dapD (2,3,4,5-TETRAHYDROPYRIDINE-2-CARBOXYLATE N-SUCCINYLTRANSFERASE) in Helicobacter pylori

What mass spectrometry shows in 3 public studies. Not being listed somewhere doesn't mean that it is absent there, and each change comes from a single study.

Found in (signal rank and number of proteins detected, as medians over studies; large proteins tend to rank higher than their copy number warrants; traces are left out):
- cultured cells: rank 260 of 1100 (3 studies, 210 to 510)

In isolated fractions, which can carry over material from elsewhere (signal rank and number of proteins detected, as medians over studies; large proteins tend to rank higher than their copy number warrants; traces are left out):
- cultured cells, shaving supernatant: rank 120 of 800 (1 study)

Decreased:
- trypsin shaving vs no trypsin, 10 min, unfixed cells [shaving supernatant of live Helicobacter pylori strain J99 cells]: 1.6x (n=4)
- trypsin shaving vs no trypsin, 20 min, unfixed cells [shaving supernatant of live Helicobacter pylori strain J99 cells]: 1.8x (n=4)
- trypsin shaving vs no trypsin, 30 min, unfixed cells [shaving supernatant of live Helicobacter pylori strain J99 cells]: 1.7x (n=4)
- luteolin (32 ug/ml, 24 h) vs DMSO [Helicobacter pylori ATCC 43504 cultures]: 2.4x (n=3)